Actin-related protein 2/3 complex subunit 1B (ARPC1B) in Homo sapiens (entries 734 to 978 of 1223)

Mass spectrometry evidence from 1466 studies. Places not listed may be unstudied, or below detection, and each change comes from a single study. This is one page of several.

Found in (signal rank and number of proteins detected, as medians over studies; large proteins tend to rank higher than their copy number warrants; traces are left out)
Flp-In 293 cells; #2300 of 7700 (1 study)
hepatocytes; #1700 of 4100 (7 studies, 720 to 2500)
HEK293T cells; #2000 of 5800 (35 studies, middle half 1600 to 2800)
SK-N-BE(2) cells; #2100 of 6800 (2 studies, 740 to 3600)
urothelial tumoroids; #1600 of 3800 (1 study)
Huh7 cells (Homo sapiens with Dengue virus); #1100 of 1800 (1 study)
hepatocyte-like cells; #1500 of 3300 (1 study)
Huh7 cells (Homo sapiens with Poliovirus); #1100 of 1800 (1 study)
adrenal gland; #2100 of 6300 (3 studies, 960 to 2300)
GP2d cells; #2100 of 6200 (1 study)
teratoma; #1600 of 3400 (1 study)
iPSC-derived cardiomyocyte differentiation culture; #1800 of 4400 (1 study)
seminal vesicle; #1200 of 1800 (1 study)
iPSC-derived cortical neurons; #2000 of 5500 (2 studies)
NCI-H660 cells; #2600 of 9500 (1 study)
HCT-15 cells; #2100 of 5900 (2 studies, 960 to 3200)
EBC-1 cells; #1900 of 5000 (2 studies, 1900 to 2000)
OPM-2 cells; #2500 of 8100 (1 study)
kidney tubulointerstitium; #2300 of 6800 (1 study)
KBM-7 cells; #2400 of 7500 (1 study)
VL-17A cells; #2200 of 6100 (1 study)
right atrial appendage; #1800 of 3900 (1 study)
air-liquid interface bronchial epithelial cultures (Homo sapiens with Rhinovirus C); #1200 of 1900 (1 study)
A549 cells (Homo sapiens with Simian adenovirus Y25 with Severe acute respiratory syndrome coronavirus 2); #2300 of 6400 (1 study)
neuroblastoma cells; #1800 of 3800 (1 study)
cancer cell lines; #2400 of 6900 (2 studies, 1500 to 3300)
pancreatic ductal adenocarcinoma xenograft (Homo sapiens with Mus musculus); #1500 of 2800 (1 study)
medulla oblongata; #1500 of 2900 (1 study)
right ventricle myocardium; #1500 of 2600 (1 study)
uterine fluid; #1400 of 2400 (1 study)
LNCaP cells; #2300 of 6000 (7 studies, 690 to 3200)
LM2 cells; #2500 of 7400 (1 study)
QBI-293 cells; #2500 of 7000 (1 study)
adipocytes; #1800 of 3700 (2 studies, 1000 to 2600)
OMM2.3 cells; #1700 of 3300 (1 study)
iPSC-derived retinal pigment epithelium; #2600 of 7600 (1 study)
A375R cells; #2200 of 5600 (1 study)
HEK293A cells; #2000 of 4400 (1 study)
brainstem organoids; #1600 of 3000 (1 study)
differentiated neural progenitor cells; #2300 of 5900 (1 study)
testis; #2300 of 5700 (1 study)
KCNR cells; #2800 of 8700 (1 study)
HD-MB03 cells; #2000 of 4300 (2 studies, 1800 to 2200)
hepatic progenitor cells; #1800 of 3400 (1 study)
iPSC-derived neurons; #2500 of 6800 (4 studies, 1000 to 3500)
cardiac organoids; #1900 of 3700 (1 study)
JSQ-3 cells; #1800 of 3300 (1 study)
trigeminal ganglion; #1500 of 2300 (1 study)
HMC3 cells; #2900 of 8100 (2 studies, 2600 to 3200)
JJN-3 cells; #3000 of 8400 (1 study)
heart; #2100 of 4300 (2 studies, 1200 to 3100)
left ventricle myocardium; #1700 of 2700 (1 study)
MKL-1 cells (Homo sapiens with Merkel cell polyomavirus); #2000 of 3900 (1 study)
BE(2)-C cells; #2400 of 5400 (2 studies, 2200 to 2700)
brainstem; #2100 of 4000 (1 study)
RC-K8 cells; #2900 of 7800 (1 study)
cerebral organoids; #2900 of 7500 (3 studies, 1600 to 3200)
intracellular in epithelial cells (Pseudomonas aeruginosa with Homo sapiens); #2100 of 4200 (1 study)
SQ20B cells; #1900 of 3200 (1 study)
myocardium; #1800 of 2800 (1 study)
diffuse intrinsic pontine glioma cells; #1900 of 3300 (1 study)
embryoid bodies; #2300 of 4700 (1 study)
induced neurons; #2900 of 7000 (4 studies, 2200 to 4300)
perirhinal cortex; #2400 of 4900 (1 study)
neural progenitor cells; #3000 of 7300 (3 studies, 2400 to 3200)
Expi293F cells; #2000 of 3400 (1 study)
92-1 cells; #1900 of 2900 (1 study)
iPSC-derived podocytes; #2000 of 3400 (1 study)
iPSC-derived midbrain progenitor cells; #2900 of 6700 (1 study)
medulloblastoma; #3100 of 7700 (2 studies, 2800 to 3500)
COR-L24 cells; #3300 of 8500 (1 study)
CA1 region of hippocampus; #2700 of 5300 (1 study)
imBMEP-A cells; #2200 of 3500 (1 study)
interventricular septum; #2700 of 5400 (1 study)
frontal lobe; #2000 of 2900 (1 study)
lung microvascular endothelial cells; #2500 of 4600 (1 study)
kidney organoids; #2300 of 3800 (2 studies, 2000 to 2600)
soleus muscle; #2200 of 3600 (1 study)
A549-hACE2 cells; #3100 of 6700 (1 study)
A549-hACE2 cells (Homo sapiens with Severe acute respiratory syndrome coronavirus 2); #3100 of 6700 (1 study)
MDA-MB-231-LM2 cells; #2900 of 5600 (1 study)
medulloblastoma tumor; #3500 of 8300 (1 study)
PNT1A cells; #2900 of 5300 (1 study)
hippocampus; #2800 of 4700 (2 studies, 2700 to 2900)
entorhinal cortex; #2900 of 4800 (1 study)
temporal lobe; #2600 of 3800 (1 study)
Ewing sarcoma xenograft tumors (Homo sapiens with Mus musculus); #3200 of 5600 (1 study)
brain; #3200 of 5700 (2 studies, 2400 to 4100)
iPSC-derived neural cells; #4000 of 8300 (1 study)
cerebral cortex; #3300 of 5600 (3 studies, 2800 to 3800)
NCI-H929 cells; #4100 of 8500 (1 study)
LGG275 astrocytoma cells; #3400 of 5300 (1 study)
neurons; #3800 of 5800 (1 study)
double-positive cells; #3900 of 5800 (1 study)
prefrontal cortex; #4800 of 8500 (1 study)
Mast97 cells; #4900 of 8700 (1 study)
MAST109 cells; #5500 of 8700 (1 study)

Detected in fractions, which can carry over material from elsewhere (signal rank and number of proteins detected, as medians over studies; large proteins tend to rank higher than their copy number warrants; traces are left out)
IMR-90 cells, soluble fraction; #9 of 7100 (1 study)
IMR-90 cells, insoluble fraction; #140 of 7300 (1 study)
cancer-associated myofibroblasts, culture medium; #56 of 1000 (1 study)
platelets, extracellular vesicles; #50 of 810 (1 study)
neutrophils, cytosol; #72 of 980 (2 studies, 64 to 80)
CD4+ T cells, extracellular vesicles; #93 of 1000 (1 study)
PLB-985 cells, extracellular vesicles; #120 of 1500 (1 study)
circulating angiogenic cells, culture medium; #100 of 1100 (1 study)
PLB-985 cells, extracellular vesicles (Homo sapiens with Aspergillus fumigatus); #120 of 1500 (1 study)
pancreatic cancer cell lines, cell surface; #200 of 3600 (1 study)
monocyte-derived macrophages, culture medium; #100 of 930 (1 study)
engineered vascular tissue, soluble extract; #320 of 8100 (1 study)
HUVEC, culture medium; #200 of 3100 (1 study)
foreskin fibroblasts, nucleus; #240 of 4500 (1 study)
KM12L4a cells, culture medium; #190 of 2700 (1 study)
CD8+ T cells, extracellular vesicles; #89 of 580 (1 study)
U937 cells, culture medium; #170 of 2100 (1 study)
THP-1 macrophages, culture medium; #130 of 1200 (3 studies, 44 to 170)
T24 cells, extracellular matrix; #110 of 880 (1 study)
engineered vascular tissue, ECM-enriched extract (guanidine); #340 of 7800 (1 study)
SW480 cells, culture medium; #280 of 5100 (1 study)
regulatory T cells, extracellular vesicles; #120 of 840 (1 study)
MDS-L cells, nucleus; #200 of 2400 (1 study)
fibroblasts, mitochondria-enriched membranes; #220 of 3100 (1 study)
ASC52telo cells, extracellular vesicles; #250 of 3700 (1 study)
3D bone model, culture medium; #230 of 2300 (1 study)
pancreatic stellate cells, culture medium; #220 of 2100 (1 study)
natural killer cells, extracellular vesicles; #130 of 700 (1 study)
ascites, extracellular vesicles; #270 of 2900 (1 study)
saliva, extracellular vesicles; #170 of 1100 (1 study)
MOLM-14 cells, extracellular vesicles; #280 of 2800 (1 study)
primary NK cells, extracellular vesicles; #220 of 1700 (1 study)
blood plasma, depleted of abundant proteins; #290 of 3000 (3 studies, 220 to 740)
MDA-MB-231 cells, cytosol; #350 of 4200 (1 study)
bronchial epithelial cells, mucus; #340 of 4000 (1 study)
HBEC34-KT cells, culture medium; #390 of 5000 (1 study)
MCF10A cells, extracellular vesicles; #250 of 2100 (1 study)
neutrophils, neutrophil extracellular traps; #140 of 640 (1 study)
nasal epithelial cells, mucus; #370 of 4000 (1 study)
keratinocytes, integrin adhesion complexes; #230 of 1500 (1 study)
pancreatic ductal adenocarcinoma cells, secretome; #340 of 3100 (1 study)
RPE-1 cells, cell-derived extracellular matrix; #210 of 1200 (1 study)
aorta, heparin cation exchange peak; #270 of 1900 (1 study)
MOLM-13 cells, mitochondria; #290 of 2100 (1 study)
naive pluripotent stem cells, chromatin; #470 of 5600 (1 study)
virions (Human betaherpesvirus 5 with Homo sapiens); #310 of 2300 (2 studies, 290 to 320)
glioblastoma cells, culture medium; #310 of 2400 (1 study)
LS1034 cells, culture medium; #500 of 5700 (1 study)
blood plasma, extracellular vesicles; #290 of 2000 (4 studies, 200 to 510)
RKO cells, culture medium; #310 of 2200 (1 study)
Jurkat cells, extracellular vesicles; #430 of 4100 (2 studies, 380 to 480)
brain microvascular endothelial cells, extracellular vesicles; #320 of 2200 (2 studies, 270 to 380)
bronchoalveolar lavage fluid, depleted of abundant proteins; #280 of 1700 (1 study)
UM-UC-3 cells, extracellular matrix; #180 of 650 (1 study)
MDA-MB-468 cells, culture medium; #350 of 2400 (1 study)
MHCCLM3 cells, extracellular vesicles; #280 of 1500 (1 study)
SW480 cells, extracellular vesicles; #290 of 1600 (2 studies, 130 to 460)
PANC-1 cells, culture medium; #340 of 2200 (2 studies, 320 to 370)
A549 cells, culture medium; #390 of 2900 (2 studies, 280 to 510)
lung, soluble fraction; #350 of 2300 (1 study)
MCF-7 cells, extracellular vesicles; #360 of 2300 (2 studies, 290 to 430)
HL-60 cells, nucleus; #300 of 1600 (2 studies, 270 to 330)
MHCC97L cells, extracellular vesicles; #290 of 1500 (1 study)
breast fibroblasts, extracellular vesicles; #260 of 1100 (1 study)
iPSC-derived cardiac fibroblast matrix, decellularized extracellular matrix; #580 of 5700 (1 study)
OE21 cells, culture medium; #270 of 1200 (1 study)
wound fluid, peptide fraction (<30 kDa filtrate); #220 of 840 (1 study)
COLO 205 cells, extracellular vesicles; #360 of 2100 (1 study)
H1650 cells, culture medium; #210 of 730 (1 study)
MDA-MB-231 cells, culture medium; #410 of 2700 (3 studies, 380 to 600)
bone marrow mesenchymal stem cells, culture medium; #240 of 870 (1 study)
foreskin fibroblasts, cytoplasm; #630 of 5900 (1 study)
MT-2 cells, culture medium (Homo sapiens with human T-lymphotropic virus 1); #240 of 830 (1 study)
HT-29 cells, extracellular vesicles; #400 of 2300 (1 study)
keratinocytes, culture medium; #330 of 1600 (1 study)
hemodialysis filter membrane eluate, eluate; #270 of 1000 (1 study)
fibroblasts, cytosol; #650 of 6100 (1 study)
mesenchymal stem cells, culture medium; #260 of 950 (1 study)
aorta, anion exchange late peak; #300 of 1200 (1 study)
breast cancer cell lines, culture medium; #340 of 1500 (1 study)
aorta, whole extract; #310 of 1200 (1 study)
DiFi cells, extracellular nanoparticles; #320 of 1300 (1 study)
HT-29 cells, culture medium; #420 of 2200 (1 study)
KE-37 cells, centrosomes; #490 of 3000 (1 study)
THP-1 cells, culture medium; #400 of 2000 (1 study)
HIPEC cells, extracellular vesicles; #440 of 2200 (1 study)
SUIT-2 cells, culture medium; #400 of 1900 (1 study)
HUVEC, extracellular matrix deposit; #380 of 1700 (1 study)
HL-60 cells, SMA-resistant membranes; #340 of 1400 (1 study)
MIA PaCa-2 cells, soluble fraction; #410 of 2000 (1 study)
fibroblasts, cytosol (Homo sapiens with Murine respirovirus); #720 of 5900 (1 study)
fibroblasts, culture medium; #390 of 1700 (1 study)
AsPC-1 cells, culture medium; #340 of 1300 (1 study)
dental pulp stem cells, culture medium; #450 of 2300 (1 study)
stem cells from human exfoliated deciduous teeth, culture medium; #450 of 2100 (1 study)
COLO 205 cells, culture medium; #470 of 2200 (1 study)
pancreatic cancer cell lines, culture medium; #540 of 2900 (2 studies, 450 to 630)
HCT116 cells, culture medium; #500 of 2400 (2 studies, 480 to 520)
REH cells, nucleus; #380 of 1400 (1 study)
MDA-MB-231 cells, extracellular vesicles; #470 of 2000 (3 studies, 430 to 590)
HIPEC cells, extracellular vesicles (Homo sapiens with Human betaherpesvirus 5); #500 of 2300 (1 study)
ARPE-19 cells, early endosomes; #530 of 2600 (1 study)
SK-BR-3 cells, membranes; #520 of 2500 (1 study)
C-33 A cells, cytoplasm; #510 of 2300 (1 study)
vascular smooth muscle cells, extracellular vesicles; #660 of 3900 (1 study)
glioblastoma cells, mitochondria-associated membranes; #920 of 7500 (1 study)
cancer-associated fibroblasts, culture medium; #690 of 4100 (1 study)
BLaER1 cells, chromatin; #760 of 4800 (1 study)
PANC-1 cells, extracellular vesicles; #560 of 2500 (1 study)
umbilical vein endothelial cells, mitochondria (Homo sapiens with Acinetobacter baumannii); #560 of 2600 (1 study)
Caco-2 cells, culture medium; #510 of 2100 (2 studies, 490 to 530)
ARPE-19 cells, extracellular vesicles; #470 of 1700 (1 study)
BEAS-2B cells, nucleus; #680 of 3600 (1 study)
BxPC-3 cells, culture medium; #570 of 2600 (1 study)
HCT116 cells, cytoplasm; #650 of 3200 (1 study)
K562 cells, NP-40-soluble fraction; #850 of 5400 (1 study)
umbilical vein endothelial cells, mitochondria; #630 of 2900 (1 study)
MIA PaCa-2 cells, culture medium; #610 of 2600 (2 studies, 560 to 660)
lung cancer cell lines, culture medium; #770 of 4100 (1 study)
HCT116 cells, membranes; #740 of 3800 (1 study)
Huh7 cells, cytoplasm; #910 of 5700 (1 study)
H1299 cells, nuclear inclusions; #700 of 3300 (1 study)
C91/PL cells, virions (Homo sapiens with Human T-lymphotropic virus 1); #560 of 2100 (1 study)
liver, low-speed pellet; #760 of 3600 (1 study)
A549 cells, early endosomes (Homo sapiens with Influenza A virus); #1100 of 7400 (1 study)
MDA-MB-231 cells, nucleus; #870 of 4600 (1 study)
myotubes, culture medium; #640 of 2500 (1 study)
fibroblasts, organelles (Homo sapiens with Murine respirovirus); #1100 of 6700 (1 study)
retinal pigment epithelium, mitochondria-enriched fraction; #840 of 4100 (1 study)
AC16 cells, extracellular vesicles; #600 of 2000 (1 study)
colorectal cancer cell lines, culture medium; #870 of 4100 (1 study)
mesenchymal stromal cells, extracellular vesicles; #640 of 2200 (1 study)
kidney organoids, extracellular matrix; #810 of 3500 (1 study)
appendix, lysosome-enriched fraction; #640 of 2100 (1 study)
fibroblasts, nucleus; #1100 of 6600 (1 study)
metastatic melanoma tissue, extracellular vesicles; #1100 of 6000 (1 study)
PC-3 cells, extracellular vesicles; #830 of 3600 (1 study)
fibroblasts, organelles; #1100 of 6700 (1 study)
NBL-S cells, plasma membrane; #980 of 4800 (1 study)
HNSCC cell lines, culture medium; #780 of 3000 (1 study)
16HBE14o- cells, microvesicles; #880 of 3800 (1 study)
fibroblasts, nucleus (Homo sapiens with Murine respirovirus); #1200 of 6600 (1 study)
U2OS cells, mitochondria-enriched membranes; #910 of 3900 (1 study)
HCT116 cells, nucleus; #870 of 3500 (1 study)
virions (Zaire ebolavirus with Homo sapiens); #860 of 3300 (1 study)
iPSC-derived astrocytes, extracellular vesicles; #890 of 3600 (1 study)
iPSC-derived astrocytes, culture medium; #840 of 3100 (1 study)
iPSC-derived astrocytes, extracellular vesicles (Homo sapiens with JC polyomavirus); #910 of 3600 (1 study)